# Proteins co-purifying with FLAG-tagged RAD51D in etoposide-treated human MCF10A cells

RAD51D is a RAD51 paralog and part of the BCDX2 complex, which assists RAD51 in homologous recombination. FLAG-tagged RAD51D was expressed in MCF10A mammary epithelial cells exposed to etoposide, which induces DNA double-strand breaks. Anti-FLAG purifications were compared with those from cells without a tagged bait.

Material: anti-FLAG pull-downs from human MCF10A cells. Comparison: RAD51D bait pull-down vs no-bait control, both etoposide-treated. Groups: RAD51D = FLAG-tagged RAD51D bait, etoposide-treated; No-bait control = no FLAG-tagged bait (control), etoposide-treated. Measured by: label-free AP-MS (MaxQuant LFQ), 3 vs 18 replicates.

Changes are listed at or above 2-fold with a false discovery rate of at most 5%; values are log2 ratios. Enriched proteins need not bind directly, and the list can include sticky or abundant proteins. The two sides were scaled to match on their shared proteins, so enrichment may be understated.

Of 825 proteins compared, 1 was enriched.

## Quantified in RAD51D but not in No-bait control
gene_name	protein	replicates_detected
RAD51D	DNA repair protein RAD51 homolog 4	3/3

The RAD51D bait was significantly enriched over background.